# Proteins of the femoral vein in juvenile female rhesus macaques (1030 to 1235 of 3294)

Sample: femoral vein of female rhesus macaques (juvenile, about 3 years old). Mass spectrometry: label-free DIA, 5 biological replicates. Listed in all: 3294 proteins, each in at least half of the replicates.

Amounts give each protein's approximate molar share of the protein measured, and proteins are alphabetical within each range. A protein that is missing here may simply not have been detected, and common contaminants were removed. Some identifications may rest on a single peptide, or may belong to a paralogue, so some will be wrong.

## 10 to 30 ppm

| id | protein |
| --- | --- |
| A0A0H4LVF2 | Immunglobulin light chain variable region |
| A0A1D5Q0B2 |  |
| A0A1D5Q3F3 |  |
| A0A1D5Q7M1 |  |
| A0A1D5QAI4 |  |
| A0A1D5QC65 |  |
| A0A1D5QEI2 |  |
| A0A1D5QF56 |  |
| A0A1D5QG35 |  |
| A0A1D5QGI9 |  |
| A0A1D5QJG0 |  |
| A0A1D5QJU7 |  |
| A0A1D5QKU8 |  |
| A0A1D5QLC1 |  |
| A0A1D5QMK7 |  |
| A0A1D5QQW6 |  |
| A0A1D5QSQ7 |  |
| A0A1D5QUD4 |  |
| A0A1D5QUH2 |  |
| A0A1D5QUZ8 |  |
| A0A1D5QV29 |  |
| A0A1D5QYM6 |  |
| A0A1D5QYU1 | Selenoprotein P N-terminal domain-containing protein |
| A0A1D5QYW6 |  |
| A0A1D5R0K1 |  |
| A0A1D5R4Q7 |  |
| A0A1D5R5B2 |  |
| A0A1D5RAS1 |  |
| A0A1D5RBV9 |  |
| A0A1D5RFA2 |  |
| A8CZ27 | Coagulation factor IX |
| ACADS | Short-chain specific acyl-CoA dehydrogenase, mitochondrial |
| ACO1 | Cytoplasmic aconitate hydratase |
| AKAP12 | A-kinase anchoring protein 12 |
| AKR7L | Aldo-keto reductase family 7, member A2 (aflatoxin aldehyde reductase) |
| ALDH3A2 | Aldehyde dehydrogenase |
| ALDH6A1 | Methylmalonate-semialdehyde/malonate-semialdehyde dehydrogenase [acylating], mitochondrial |
| ALDH7A1 | Alpha-aminoadipic semialdehyde dehydrogenase |
| ANXA3 | Annexin |
| AP1B1 | AP complex subunit beta |
| ARL6IP1 | 40S ribosomal protein S15a |
| ATL3 | Atlastin GTPase 3 |
| ATP2A3 | Calcium-transporting ATPase |
| ATP5PD | ATP synthase peripheral stalk subunit d, mitochondrial |
| ATP6V1B2 | Vacuolar proton pump subunit B |
| ATP8 | ATP synthase complex subunit 8 |
| AZGP1 | Zinc-alpha-2-glycoprotein |
| BCAP31 | B-cell receptor-associated protein |
| C1QBP | Complement component 1 Q subcomponent-binding protein, mitochondrial |
| C1S | Complement C1s subcomponent |
| C5 | Complement C5 |
| C8A | Complement C8 alpha chain |
| CD200 | OX-2 membrane glycoprotein |
| CDC37 | Hsp90 co-chaperone Cdc37 |
| CDH13 | Cadherin-13 |
| CDK5 | Cyclin-dependent kinase 5 |
| CFD | Complement factor D |
| CNN2 | Calponin |
| COPA | Coatomer subunit alpha |
| CPXM2 | Inactive carboxypeptidase-like protein X2 |
| CRISP3 | Cysteine rich secretory protein 3 |
| CROCC | Ciliary rootlet coiled-coil, rootletin |
| CYC1 | Cytochrome c1, heme protein, mitochondrial |
| CZIB | CXXC motif containing zinc binding protein |
| DAAM2 | Dishevelled associated activator of morphosis 2 |
| DAG1 | Dystroglycan 1 |
| DAZAP1 | Cold-inducible RNA-binding protein |
| DCXR | L-xylulose reductase |
| DIAPH1 | Protein diaphanous homolog 1 |
| EDF1 | Endothelial differentiation-related factor 1 |
| EGK_02851 | Ig-like domain-containing protein |
| EGK_03786 | Proliferation-associated protein 2G4 |
| EGK_04310 | Density-regulated protein |
| EGK_07498 | Endoplasmic reticulum resident protein 44 |
| EGK_10515 | Tubulin-folding cofactor B |
| EGK_13188 | Protein KNP-I |
| EGK_14818 | Ribosomal protein |
| EGK_17531 | Disintegrin and metalloproteinase domain-containing protein 10 |
| EGK_18389 | Acylphosphatase |
| EGK_20226 | CD99 antigen |
| EGK_21185 | NAD(P) transhydrogenase, mitochondrial |
| EIF6 | Eukaryotic translation initiation factor 6 |
| ELOC | Elongin-C |
| ENO3 | Beta-enolase |
| EPB41L2 | Erythrocyte membrane protein band 4.1 like 2 |
| ERICH3 | Quinone oxidoreductase |
| ERLIN2 | Erlin |
| ETHE1 | Persulfide dioxygenase ETHE1, mitochondrial |
| F12 | Coagulation factor XII |
| F6TCP3 | Platelet-activating factor acetylhydrolase IB subunit alpha1 |
| F6VSH3 |  |
| F6WIP3 |  |
| F7BZB2 |  |
| F7C5P6 |  |
| F7DT48 |  |
| F7EJW4 | NADH dehydrogenase [ubiquinone] iron-sulfur protein 5 |
| F7G3M3 |  |
| F7H6A2 |  |
| F7HKR1 |  |
| FBL | Fibrillarin |
| FIS1 | Claudin |
| FLOT1 | Flotillin |
| FUCA2 | Alpha-L-fucosidase |
| G7MS41 |  |
| G7NSK0 |  |
| GCLM | Glutamate--cysteine ligase regulatory subunit |
| GLRX3 | Glutaredoxin-3 |
| GPX4 | Glutathione peroxidase |
| GRHPR | Glyoxylate reductase/hydroxypyruvate reductase |
| GSTK1 | Glutathione S-transferase kappa |
| GSTT1 | glutathione transferase |
| H2AC12 | Histone H2A |
| H9EV60 |  |
| HEXB | Beta-hexosaminidase |
| HNRNPA1 | Heteroous nuclear ribonucleoprotein A1 |
| HNRNPM | Heterogeneous nuclear ribonucleoprotein M |
| HNRNPUL2 | Heterogeneous nuclear ribonucleoprotein U-like protein 2 |
| HSPB8 | Heat shock protein beta-8 |
| IDH3G | Isocitrate dehydrogenase [NAD] subunit, mitochondrial |
| ITIH5 | Inter-alpha-trypsin inhibitor heavy chain H5 isoform 1 |
| KIF5B | Kinesin-like protein |
| KLKB1 | Plasma kallikrein |
| LIMS2 | LIM and senescent cell antigen-like-containing domain protein |
| LMAN2 | Lectin, mannose binding 2 |
| LOC695047 | Regulator of solute carriers 1 |
| LOC706480 | Nucleosome assembly protein 1-like 1 |
| LOC719690 | Unconventional myosin-IXb |
| LXN | Latexin |
| LYZF1 | Lysozyme C |
| Mamu-A1 | MHC class 1 protein |
| MAPK3 | Mitogen-activated protein kinase |
| MAT2A | S-adenosylmethionine synthase |
| MBNL1 | Muscleblind like splicing regulator 1 |
| MLEC | Malectin |
| MRPL19 | Large ribosomal subunit protein bL19m |
| MTPN | Myotrophin |
| NAGK | N-acetyl-D-glucosamine kinase |
| NDUFA10 | NADH dehydrogenase [ubiquinone] 1 alpha subcomplex subunit 10, mitochondrial |
| NDUFA4 | Cytochrome c oxidase subunit NDUFA4 |
| NDUFA9 | NADH dehydrogenase [ubiquinone] 1 alpha subcomplex subunit 9, mitochondrial |
| NDUFV2 | NADH dehydrogenase [ubiquinone] flavoprotein 2, mitochondrial |
| NPTN | Neuroplastin |
| PACSIN2 | ADP ribosylation factor GTPase activating protein 3 |
| PAFAH1B1 | Platelet-activating factor acetylhydrolase IB subunit alpha |
| PCOLCE | Procollagen C-endopeptidase enhancer 1 |
| PEA15 | Astrocytic phosphoprotein PEA-15 |
| PIN1 | Peptidyl-prolyl cis-trans isomerase |
| PITHD1 | PITH domain-containing protein 1 |
| PPA2 | Inorganic pyrophosphatase |
| PPP1CA | Serine/threonine-protein phosphatase |
| PPP1R12C | Protein phosphatase 1 regulatory subunit 12C |
| PREP | Prolyl endopeptidase |
| PROS1 | Vitamin K-dependent protein S |
| PROZ | Vitamin K-dependent protein Z |
| PRPS1 | Ribose-phosphate pyrophosphokinase 1 |
| PSMA7 | Proteasome subunit alpha type |
| PSMB2 | Proteasome subunit beta |
| PSMC2 | 26S proteasome regulatory subunit 7 |
| PSMC5 | 26S proteasome regulatory subunit 8 |
| PSME2 | Proteasome activator complex subunit 2 |
| RAB10 | small monomeric GTPase |
| RAB21 | Ras-related protein Rab-21 |
| RAB27B | small monomeric GTPase |
| RBBP7 | Histone-binding protein RBBP7 isoform 2 |
| RCN1 | Reticulocalbin-1 |
| RPL23 | Large ribosomal subunit protein uL14 |
| RPL3 | 60S ribosomal protein L3 |
| RPL30 | Large ribosomal subunit protein eL30 |
| RPL4 | Large ribosomal subunit protein uL4 |
| RPL7 | Large ribosomal subunit protein uL30 |
| RPL7A | 60S ribosomal protein L7a |
| RPS16 | Small ribosomal subunit protein uS9 |
| RPS19 | Small ribosomal subunit protein eS19 |
| RTCB | RNA-splicing ligase RtcB homolog |
| SACM1L | Phosphatidylinositol-3-phosphatase SAC1 |
| SAMHD1 | Deoxynucleoside triphosphate triphosphohydrolase SAMHD1 |
| SAR1B | small monomeric GTPase |
| SCLT1 | Sodium channel and clathrin linker 1 |
| SEC63 | Translocation protein SEC63 homolog |
| SHBG | Sex hormone-binding globulin |
| SLC25A24 | Mitochondrial adenyl nucleotide antiporter SLC25A24 |
| SNRPD2 | Small nuclear ribonucleoprotein Sm D2 |
| SNRPD3 | Small nuclear ribonucleoprotein Sm D3 |
| SNX9 | Sorting nexin |
| SPON1 | Spondin-1 |
| SRP14 | Signal recognition particle 14 kDa protein |
| SRP9 | Signal recognition particle 9 kDa protein |
| SRSF1 | Serine/arginine-rich splicing factor 1 |
| SRSF6 | Serine and arginine rich splicing factor 6 |
| SSBP1 | Single-stranded DNA-binding protein, mitochondrial |
| SSH3 | protein-serine/threonine phosphatase |
| STXBP2 | Syntaxin binding protein 2 |
| SWAP70 | Switch-associated protein 70 |
| TBC1D9B | TBC1 domain family member 9B |
| TFG | Protein TFG isoform 1 |
| THBS4 | Thrombospondin-4 |
| TPD52L1 | TPD52 like 1 |
| TRIM72 | RNA-binding protein FUS |
| TWF1 | Twinfilin-1 |
| TXNDC5 | Thioredoxin domain-containing protein 5 |
| TXNL1 | Thioredoxin-like protein 1 |
| UCHL1 | Ubiquitin carboxyl-terminal hydrolase |
| UFC1 | Ubiquitin-fold modifier-conjugating enzyme 1 |
| VAPA | Vesicle-associated membrane protein-associated protein A |
| WDR41 | WD repeat-containing protein 41 |
| WIPF1 | WAS/WASL interacting protein family member 1 |